## Caenorhabditis elegans Ubiquinol-Cytochrome c oxidoReductase complex (ucr-11)

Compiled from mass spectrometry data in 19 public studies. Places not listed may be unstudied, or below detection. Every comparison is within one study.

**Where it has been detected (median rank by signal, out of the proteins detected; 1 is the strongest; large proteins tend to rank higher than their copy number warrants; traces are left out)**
* whole body — #540 of 5100 (4 studies, 280 to 770)
* adult worm — #510 of 2100 (1 study)
* whole organism — #790 of 4500 (5 studies, 360 to 2900)
* intestine — #680 of 2100 (1 study)
* larva — #900 of 3300 (1 study)
* dauer larva — #920 of 3100 (1 study)
* L4 larva — #760 of 1700 (1 study)
* gonad — #940 of 2500 (1 study)
* whole animal — #1500 of 5000 (3 studies, 820 to 2200)
* young adult — #1700 of 4900 (1 study)

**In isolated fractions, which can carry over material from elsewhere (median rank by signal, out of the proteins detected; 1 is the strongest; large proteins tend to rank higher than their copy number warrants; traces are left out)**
* whole-animal lysate, insoluble fraction — #690 of 2700 (1 study)
* whole animal, insoluble fraction — #950 of 3900 (1 study)

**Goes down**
* day 5 vs day 1 of adulthood, wild type, in whole adult C. elegans worms: 2.4× (n=4)

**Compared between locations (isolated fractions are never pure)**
* gonad vs intestine, single-worm tissue, in Caenorhabditis elegans: 2.1× lower (n=6)
* gonad vs intestine, tissue pooled from five worms, in Caenorhabditis elegans: 3.3× lower (n=4)
* gonad vs intestine, in Caenorhabditis elegans: 3.2× lower (n=3)